== Cndp2, Cytosolic non-specific dipeptidase, Mus musculus [Q9D1A2] (entries 1 to 277 of 554) ==

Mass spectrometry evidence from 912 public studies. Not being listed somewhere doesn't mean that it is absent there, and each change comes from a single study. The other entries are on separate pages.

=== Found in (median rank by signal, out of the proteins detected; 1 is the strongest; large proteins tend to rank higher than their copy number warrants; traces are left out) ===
  preosteoclasts  rank 58 of 5600 (1 study)
  cultured microglia  rank 80 of 7000 (1 study)
  bone marrow-derived macrophages  rank 63 of 3600 (13 studies, middle half 49 to 82)
  macrophages  rank 92 of 5500 (2 studies, 70 to 110)
  splenic red pulp macrophages  rank 100 of 6400 (1 study)
  Hoxb8-derived macrophages  rank 94 of 5100 (2 studies, 59 to 130)
  peritoneal macrophages  rank 110 of 6800 (1 study)
  microglia  rank 110 of 5600 (10 studies, middle half 70 to 180)
  alveolar macrophages  rank 95 of 4000 (1 study)
  small intestine  rank 110 of 5200 (3 studies, 27 to 200)
  bone marrow-derived dendritic cells (Mus musculus with Murine coronavirus)  rank 78 of 2600 (1 study)
  small intestine epithelium  rank 110 of 4200 (2 studies, 53 to 160)
  bone marrow-derived macrophages (Mus musculus with Mycobacterium avium)  rank 83 of 2100 (1 study)
  cytotoxic T cells  rank 170 of 6600 (5 studies, 130 to 230)
  spinal cord macrophages  rank 190 of 8400 (1 study)
  jejunum  rank 150 of 4500 (4 studies, 52 to 340)
  dorsal root ganglion macrophages  rank 93 of 1900 (1 study)
  subcutaneous white adipose tissue  rank 170 of 6100 (3 studies, 130 to 300)
  reprogrammed hepatocytes  rank 140 of 3800 (1 study)
  pericytes  rank 170 of 5000 (1 study)
  peritoneal exudate cells  rank 160 of 4700 (1 study)
  hepatocellular carcinoma tumor  rank 80 of 1100 (1 study)
  N9 microglia  rank 190 of 6300 (1 study)
  immortalized bone marrow-derived macrophages  rank 170 of 4400 (5 studies, 120 to 540)
  spleen  rank 200 of 6100 (13 studies, middle half 150 to 540)
  intestine  rank 200 of 6000 (4 studies, 52 to 330)
  Th2 cells  rank 230 of 7200 (2 studies, 210 to 240)
  visceral adipose tissue  rank 210 of 6300 (2 studies, 120 to 310)
  ileum  rank 110 of 1600 (3 studies, 90 to 170)
  gonadal adipose tissue  rank 220 of 6400 (1 study)
  induced regulatory T cells  rank 180 of 3800 (1 study)
  bone marrow-derived dendritic cells  rank 160 of 2900 (2 studies, 90 to 230)
  gonadal white adipocytes  rank 260 of 7600 (1 study)
  peritoneal mast cells  rank 210 of 4700 (1 study)
  IMG microglial cells  rank 280 of 7700 (2 studies, 240 to 320)
  nucleus pulposus  rank 210 of 4300 (1 study)
  kidney (Mus musculus with Mouse kidney parvovirus)  rank 140 of 2100 (1 study)
  lens fiber cells  rank 150 of 2300 (1 study)
  monocytic MDSCs  rank 140 of 1900 (1 study)
  renal proximal tubule cells  rank 150 of 2000 (1 study)
  subcutaneous adipose tissue  rank 280 of 6200 (2 studies, 130 to 420)
  glomeruli  rank 350 of 9700 (1 study)
  large intestine  rank 300 of 7300 (1 study)
  kidney  rank 250 of 4800 (28 studies, middle half 170 to 310)
  T-cell blasts  rank 230 of 4100 (1 study)
  kidney tubules  rank 280 of 6100 (2 studies, 270 to 290)
  BV-2 cells  rank 280 of 6000 (5 studies, 170 to 560)
  epididymal white adipose tissue  rank 260 of 4800 (5 studies, 240 to 350)
  blastocyst  rank 240 of 4200 (5 studies, 52 to 320)
  peripheral nerve  rank 200 of 2900 (1 study)
  AML cells  rank 290 of 5600 (1 study)
  intestinal villus  rank 120 of 1000 (1 study)
  kidney cortex  rank 160 of 1700 (2 studies, 120 to 210)
  cochlea  rank 150 of 1300 (1 study)
  CLU177 cells  rank 260 of 4100 (1 study)
  immortalized macrophages  rank 240 of 3400 (2 studies, 180 to 300)
  abscess interface (Mus musculus with Staphylococcus aureus)  rank 200 of 2200 (1 study)
  sciatic nerve  rank 310 of 5500 (6 studies, 190 to 340)
  inhibitory forebrain neurons  rank 260 of 3800 (1 study)
  podocytes  rank 330 of 5500 (2 studies, 66 to 590)
  C2C12 cells  rank 350 of 6100 (2 studies, 320 to 370)
  lung  rank 320 of 5000 (22 studies, middle half 250 to 530)
  CD8+ T cells  rank 360 of 6500 (15 studies, middle half 290 to 500)
  paw skin  rank 370 of 6900 (2 studies, 370 to 380)
  RAW264.7 cells  rank 280 of 3800 (6 studies, 130 to 390)
  activated T cells  rank 220 of 2300 (1 study)
  kidney abscess (Mus musculus with Staphylococcus aureus)  rank 220 of 2100 (1 study)
  lung neutrophils  rank 300 of 4000 (2 studies, 290 to 310)
  BMA3.1A7 cells  rank 360 of 5500 (1 study)
  liver endothelial cells  rank 310 of 4100 (1 study)
  J774A.1 cells  rank 390 of 5900 (1 study)
  natural killer cells  rank 350 of 4600 (2 studies, 320 to 380)
  bone marrow monocytes  rank 330 of 4100 (1 study)
  neuroblastoma tumor  rank 470 of 8200 (2 studies, 370 to 580)
  kidney glomerulus  rank 490 of 8800 (1 study)
  ileum (Mus musculus with Schistosoma mansoni)  rank 170 of 1100 (1 study)
  type II pneumocytes  rank 210 of 1600 (1 study)
  CD4+ T cells  rank 410 of 6100 (9 studies, middle half 310 to 590)
  spleen T cells  rank 310 of 3300 (1 study)
  neural retina  rank 420 of 6200 (2 studies, 380 to 460)
  bone marrow inflammatory monocytes  rank 440 of 6700 (1 study)
  astrocytes  rank 450 of 6800 (2 studies, 320 to 580)
  cortical neurons (Mus musculus with West Nile virus)  rank 380 of 4800 (1 study)
  AML12 cells  rank 350 of 4100 (3 studies, 280 to 460)
  3T3-L1 adipocytes  rank 310 of 3000 (1 study)
  ovary  rank 480 of 6900 (2 studies, 380 to 590)
  thymus  rank 520 of 7800 (3 studies, 420 to 530)
  intestinal juice  rank 110 of 360 (1 study)
  intestinal organoids  rank 400 of 4600 (3 studies, 100 to 1100)
  mammary xenograft tumor (Homo sapiens with Mus musculus)  rank 540 of 8100 (1 study)
  mast cells  rank 490 of 6600 (1 study)
  skin fibroblasts  rank 450 of 5400 (1 study)
  bronchoalveolar lavage fluid  rank 200 of 1100 (3 studies, 180 to 550)
  retina  rank 340 of 3100 (15 studies, middle half 290 to 430)
  bone marrow  rank 410 of 4400 (4 studies, 160 to 570)
  osteoclasts  rank 370 of 3400 (1 study)
  liver-recruited macrophages  rank 440 of 4600 (1 study)
  cortical astrocytes  rank 410 of 3900 (2 studies, 310 to 500)
  rectus femoris muscle  rank 340 of 2700 (1 study)
  cecum  rank 430 of 4200 (1 study)
  lymph node fibroblastic reticular cells  rank 350 of 2800 (1 study)
  midbrain  rank 480 of 5100 (1 study)
  naive CD8+ T cells  rank 470 of 4700 (2 studies, 410 to 520)
  lung fibroblasts  rank 570 of 7100 (1 study)
  adipose tissue  rank 560 of 6500 (1 study)
  Hepa 1-6 cells  rank 550 of 6100 (2 studies, 250 to 850)
  liver sinusoidal endothelial cells  rank 570 of 6500 (1 study)
  lung tumor  rank 500 of 5000 (2 studies, 500 to 510)
  synovial fluid  rank 320 of 2000 (1 study)
  activated B cells  rank 640 of 7800 (2 studies, 460 to 820)
  forebrain  rank 500 of 4700 (2 studies, 390 to 610)
  Renca cells  rank 220 of 920 (1 study)
  skin  rank 380 of 2600 (4 studies, 220 to 620)
  prefrontal cortex  rank 550 of 5600 (4 studies, 230 to 1400)
  E0771 cells  rank 570 of 6000 (1 study)
  retinal progenitor cells  rank 510 of 4700 (1 study)
  T cells  rank 530 of 5100 (4 studies, 270 to 770)
  thoracic aorta  rank 670 of 7900 (1 study)
  embryo head  rank 650 of 7400 (1 study)
  lineage-negative bone marrow cells  rank 480 of 4000 (1 study)
  sublingual gland  rank 470 of 3900 (1 study)
  feces (microbial community with Mus musculus)  rank 130 of 310 (3 studies, 44 to 190)
  alveolar type 2 cells  rank 470 of 3700 (1 study)
  colon (Mus musculus with Citrobacter rodentium)  rank 530 of 4700 (1 study)
  Hoxb8-derived neutrophils  rank 490 of 3900 (1 study)
  distal colon  rank 610 of 6000 (1 study)
  blood basophils  rank 480 of 3700 (1 study)
  MutuDC cells  rank 650 of 6400 (1 study)
  tear fluid  rank 290 of 1300 (2 studies, 150 to 440)
  muscle  rank 480 of 3500 (2 studies, 270 to 700)
  pelvis  rank 640 of 6100 (1 study)
  colon  rank 480 of 3300 (12 studies, middle half 350 to 710)
  brain interstitial fluid  rank 190 of 510 (1 study)
  forearm bone  rank 670 of 6400 (1 study)
  activated splenocytes  rank 600 of 5000 (1 study)
  pancreas  rank 590 of 4800 (4 studies, 480 to 760)
  femur  rank 520 of 3700 (2 studies, 440 to 610)
  γδT17 cells  rank 670 of 6100 (1 study)
  CGR8 cells  rank 670 of 6000 (1 study)
  iKras PDAC cells  rank 620 of 5100 (1 study)
  stomach  rank 760 of 7700 (3 studies, 480 to 960)
  activated CD4+ T cells  rank 590 of 4600 (2 studies, 520 to 660)
  quadriceps muscle  rank 480 of 3100 (3 studies, 440 to 1000)
  lymph node T cells  rank 740 of 7000 (1 study)
  proximal colon  rank 690 of 5900 (1 study)
  pulmonary artery smooth muscle cells  rank 420 of 2200 (1 study)
  seminal vesicle  rank 210 of 560 (1 study)
  corpus callosum  rank 640 of 5100 (2 studies, 620 to 670)
  striatum  rank 620 of 4700 (11 studies, middle half 560 to 830)
  gastruloids  rank 640 of 5000 (1 study)
  Th17 cells  rank 620 of 4600 (2 studies, 210 to 1000)
  sperm  rank 600 of 4200 (3 studies, 500 to 1100)
  extensor digitorum longus muscle  rank 540 of 3400 (2 studies, 480 to 590)
  brain  rank 610 of 4400 (46 studies, middle half 490 to 770)
  testis  rank 660 of 5200 (9 studies, middle half 420 to 770)
  embryonic stem cells  rank 650 of 5000 (25 studies, middle half 470 to 800)
  spinal cord  rank 530 of 3300 (6 studies, 320 to 820)
  spinal cord stem cell cultures  rank 650 of 4900 (1 study)
  urine  rank 330 of 1300 (2 studies, 320 to 350)
  cerebral cortex  rank 630 of 4500 (15 studies, middle half 550 to 880)
  cardiac endothelial cells  rank 430 of 2100 (1 study)
  right atrium  rank 710 of 5500 (2 studies, 690 to 730)
  cortical neurons  rank 670 of 4900 (9 studies, middle half 640 to 780)
  bone marrow neutrophils  rank 590 of 3700 (4 studies, 200 to 720)
  forebrain excitatory neurons  rank 660 of 4700 (1 study)
  neocortex  rank 700 of 5100 (1 study)
  granulosa cells  rank 550 of 3200 (1 study)
  submandibular gland  rank 610 of 3900 (1 study)
  liver  rank 650 of 4500 (96 studies, middle half 510 to 800)
  gonadal white adipose tissue  rank 320 of 1000 (1 study)
  thalamus  rank 700 of 5200 (2 studies, 540 to 870)
  head  rank 750 of 5800 (1 study)
  primary hepatocytes  rank 690 of 4900 (2 studies, 480 to 900)
  dorsal root ganglion  rank 880 of 7900 (3 studies, 570 to 920)
  naive CD4+ T cells  rank 580 of 3500 (4 studies, 400 to 680)
  lacrimal gland  rank 380 of 1500 (1 study)
  colonic mucus  rank 390 of 1500 (1 study)
  frontal cortex  rank 660 of 4200 (3 studies, 500 to 1100)
  cortex  rank 510 of 2500 (5 studies, 300 to 900)
  ML-1 cells  rank 850 of 7000 (1 study)
  dentate gyrus granule cell layer  rank 620 of 3700 (1 study)
  cortico-hippocampal neurons  rank 630 of 3800 (1 study)
  soleus muscle  rank 660 of 4200 (7 studies, 460 to 1100)
  spleen B cells  rank 780 of 5900 (2 studies, 740 to 830)
  dentate gyrus  rank 630 of 3800 (2 studies, 580 to 670)
  left atrium  rank 740 of 5300 (2 studies, 720 to 760)
  pancreatic islets  rank 780 of 5700 (6 studies, 410 to 1400)
  leukemia stem cells  rank 800 of 6100 (2 studies, 580 to 1000)
  olfactory bulb  rank 620 of 3600 (3 studies, 340 to 1100)
  posterior presomitic mesoderm  rank 890 of 7400 (1 study)
  ear dermis  rank 460 of 2000 (1 study)
  bEnd.3 cells  rank 760 of 5300 (2 studies)
  LLC cells  rank 770 of 5500 (1 study)
  bone marrow pro/pre-B cells  rank 670 of 4200 (1 study)
  B cells  rank 810 of 6000 (3 studies, 660 to 850)
  cancer-associated fibroblasts  rank 780 of 5500 (1 study)
  saliva  rank 550 of 2700 (1 study)
  blood progenitor cells  rank 950 of 8300 (1 study)
  RAW264.7 cells (Mus musculus with Streptococcus suis)  rank 560 of 2800 (1 study)
  embryonic cerebral cortex  rank 830 of 6200 (2 studies, 690 to 960)
  cardiac outflow tract  rank 840 of 6200 (1 study)
  colon epithelial cells  rank 800 of 5800 (4 studies, 510 to 1800)
  glomerular endothelial cells  rank 670 of 4000 (1 study)
  mixed forebrain culture  rank 610 of 3300 (1 study)
  pre-B cells  rank 580 of 3000 (2 studies, 460 to 710)
  anterior presomitic mesoderm  rank 920 of 7500 (1 study)
  somites  rank 920 of 7500 (1 study)
  hippocampus  rank 680 of 4100 (47 studies, middle half 530 to 820)
  prostate  rank 600 of 3100 (2 studies, 570 to 620)
  cerebellum  rank 640 of 3500 (12 studies, middle half 540 to 790)
  cortical GFP-negative cells  rank 680 of 3900 (2 studies, 530 to 820)
  calvaria  rank 730 of 4600 (1 study)
  brainstem  rank 760 of 5000 (2 studies, 730 to 790)
  cerebrospinal fluid  rank 480 of 1900 (3 studies, 460 to 840)
  morula  rank 540 of 2400 (4 studies, 500 to 700)
  back skin dermis  rank 480 of 1900 (1 study)
  tenocytes  rank 880 of 6200 (1 study)
  preCFU-E bone marrow progenitors  rank 750 of 4400 (1 study)
  hypothalamus  rank 700 of 3900 (9 studies, middle half 510 to 850)
  splenic CD4+ T cells  rank 460 of 1700 (1 study)
  brain endothelial cells  rank 690 of 3700 (6 studies, 220 to 990)
  Ba/F3 cells  rank 800 of 4900 (3 studies, 630 to 850)
  Hoxb8 progenitor cells  rank 800 of 4800 (1 study)
  hippocampal slice culture  rank 490 of 1800 (1 study)
  aortic arch  rank 510 of 1900 (2 studies, 150 to 870)
  marginal zone B cells  rank 810 of 4900 (1 study)
  splenic marginal zone B cells  rank 820 of 4900 (1 study)
  diaphragm  rank 920 of 6100 (1 study)
  hippocampal CA pyramidal cell layer  rank 730 of 3800 (1 study)
  pancreatic ductal adenocarcinoma xenograft (Homo sapiens with Mus musculus)  rank 630 of 2800 (1 study)
  Paneth cells  rank 810 of 4600 (1 study)
  hepatoma cells  rank 1100 of 8600 (1 study)
  cortical thymic epithelial cells  rank 660 of 2900 (1 study)
  skeletal muscle  rank 700 of 3300 (15 studies, middle half 600 to 770)
  small cell lung cancer cells  rank 930 of 5700 (1 study)
  Paneth cells (Mus musculus with Salmonella enterica)  rank 830 of 4600 (1 study)
  primary neurons  rank 880 of 5000 (2 studies, 560 to 1200)
  spermatogonia  rank 1100 of 7300 (1 study)
  neural progenitor cells  rank 850 of 4600 (2 studies, 850 to 860)
  embryo  rank 920 of 5400 (2 studies, 440 to 1400)
  cortical cultures (Mus musculus with Human alphaherpesvirus 1)  rank 800 of 4100 (1 study)
  left ventricle  rank 860 of 4700 (6 studies, 430 to 960)
  aorta  rank 670 of 2800 (6 studies, 400 to 730)
  preMegE bone marrow progenitors  rank 830 of 4200 (1 study)
  glomerulus  rank 820 of 4200 (5 studies, 260 to 1000)
  right ventricle  rank 880 of 4800 (4 studies, 820 to 1000)
  MEF cells  rank 910 of 5100 (1 study)
  mIMCD-3 cells  rank 910 of 5100 (2 studies, 730 to 1100)
  neural stem cells  rank 780 of 3600 (4 studies, 600 to 1300)
  blood myeloid cells  rank 1000 of 6000 (1 study)
  lung adenocarcinoma cells  rank 990 of 5500 (1 study)
  lens  rank 740 of 3100 (2 studies, 620 to 860)
  8-cell embryo  rank 840 of 3900 (2 studies, 820 to 850)
  flexor digitorum brevis muscle  rank 550 of 1700 (1 study)
  round spermatids  rank 1100 of 6100 (2 studies, 970 to 1100)
  ventral mesencephalon  rank 520 of 1500 (1 study)
  pancreatic beta cells  rank 710 of 2700 (2 studies, 490 to 930)
  ventral tegmental area  rank 780 of 3200 (1 study)
  mini-oocytes  rank 1100 of 6000 (1 study)
  blood plasma (Mus musculus with Candida albicans)  rank 290 of 450 (1 study)
  brown adipose tissue  rank 860 of 3800 (12 studies, middle half 650 to 960)
  B16 cells  rank 1000 of 5600 (1 study)
  hematopoietic progenitor cells  rank 1100 of 6600 (1 study)
  pluripotent stem cells  rank 1200 of 7000 (1 study)
  embryonic fibroblasts  rank 1000 of 5500 (23 studies, middle half 670 to 1300)
  dendritic cells  rank 330 of 560 (1 study)
  medial prefrontal cortex  rank 680 of 2400 (1 study)
  medial forebrain bundle  rank 540 of 1500 (1 study)
  cortical cultures  rank 730 of 2700 (2 studies, 680 to 780)
  cardiomyocytes  rank 880 of 3900 (2 studies, 680 to 1100)
  caudate putamen  rank 540 of 1500 (1 study)
  kidney medullary cells  rank 910 of 4200 (1 study)
  intestinal epithelial cells  rank 1200 of 7300 (1 study)
  lung tumor-derived cells  rank 600 of 1800 (1 study)
  gastrocnemius muscle  rank 780 of 3100 (6 studies, 480 to 990)
  suprachiasmatic nucleus  rank 560 of 1500 (1 study)
  heart infarct border zone  rank 790 of 2900 (1 study)